Atypical chemokine receptor 3 (ACKR3), Homo sapiens

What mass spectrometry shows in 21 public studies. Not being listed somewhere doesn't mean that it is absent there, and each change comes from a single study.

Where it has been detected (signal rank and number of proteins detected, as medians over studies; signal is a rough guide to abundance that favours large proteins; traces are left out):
COR-L24 cells | #1800 of 8500 (1 study)
synovial membrane | #4500 of 7000 (1 study)
Ewing sarcoma cells | #5000 of 7300 (1 study)
head and neck squamous cell carcinoma tumor | #5800 of 9200 (1 study)

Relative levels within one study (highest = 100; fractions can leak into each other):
MCF7 cells 100, HCC1419 cells 39, MDA-MB-157 cells 29, CAL-51 cells 16, down to HCC38 cells 7
COR-L24 cells 100

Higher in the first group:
10 mM FAC vs untreated [human Huh7 hepatoma cells]: quantified only in 10 mM FAC (n=4)
10 mM FAC with copper vs untreated [human Huh7 hepatoma cells]: quantified only in 10 mM Cu-FAC (n=4)
day 17 of differentiation vs day 0 [human induced pluripotent stem cells differentiated into keratinocytes in culture]: quantified only in Day 17 (n=5)
day 4 of differentiation vs day 0 iPSCs [human Ff-I01 iPSCs differentiated into hepatocyte-like cells in 2D culture]: 20x (n=2)
squamous cell carcinoma vs adenocarcinoma [early-stage non-small cell lung cancer tumours]: 2.8x (n=32)
TGFb vs serum-free medium alone [human LX2 hepatic stellate cells]: 2.9x (n=3)
long-term estrogen-deprived (LTED) cells in their own estrogen-free medium vs parental cells in normal medium [human MCF7 breast cancer cells]: quantified only in LTED (n=3)
long-term estrogen deprivation vs parental regular medium [human MCF7 breast cancer cells]: 3.7x (n=3)
EZH2 inhibitor vs DMSO [human OCI-Ly7 diffuse large B cell lymphoma cells]: 6.6x (n=4)
1 mM glyoxal (48 h) vs untreated [primary human umbilical vein endothelial cells (HUVEC)]: 1.8x (n=4)

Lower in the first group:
22Rv1 prostate cancer cells vs benign RWPE-1 cells, both in MEM [human 22Rv1 prostate cancer cells vs human RWPE-1 benign prostate epithelial cells]: quantified only in RWPE-1 MEM (n=3)
iPSC 201B7 vs parental dermal fibroblasts [human induced pluripotent stem cells 201B7 vs human dermal fibroblasts HDF1388 in culture]: quantified only in Fibroblasts (n=3)
LNCaP prostate cancer cells vs benign RWPE-1 cells, both in MEM [human LNCaP prostate cancer cells vs human RWPE-1 benign prostate epithelial cells]: 3.4x (n=3)
10 nM R1881 vs ethanol vehicle [human LNCaP cells grown in charcoal-stripped serum medium]: quantified only in vehicle (n=3)
compound T (48 h) vs DMSO [human LNCaP cells]: 2.4x (n=3)
PC3 prostate cancer cells vs benign RWPE-1 cells, both in MEM [human PC3 prostate cancer cells vs human RWPE-1 benign prostate epithelial cells]: quantified only in RWPE-1 MEM (n=3)
TBXT-inhibiting DARPin D4 vs control DARPin E3_5, both with non-targeting sgRNA [human UM-Chor1 chordoma cells expressing Cas9]: 8.1x (n=3)

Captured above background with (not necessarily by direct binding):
HA-ACKR3 pull-down vs empty plasmid mock pull-down [anti-HA pull-downs from human HEK293T cells transiently transfected with plasmid]: 1200x (n=3)

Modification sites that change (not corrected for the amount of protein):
K328 ubiquitylation (GlyGly on lysine) (P25106): atrial fibrillation vs sinus rhythm [left atrial appendage tissue of patients undergoing cardiac valve surgery]: 1.6x higher (n=3)
S360 phosphorylation (P25106): DYRK1A(WT)-SFB overexpression vs parental [human RPE-1 retinal pigment epithelial cells]: 3.7x higher (n=4)
S360 phosphorylation (P25106): kinase-dead DYRK1A(K188R)-SFB vs wild-type DYRK1A-SFB overexpression [human RPE-1 retinal pigment epithelial cells]: 5x lower (n=4)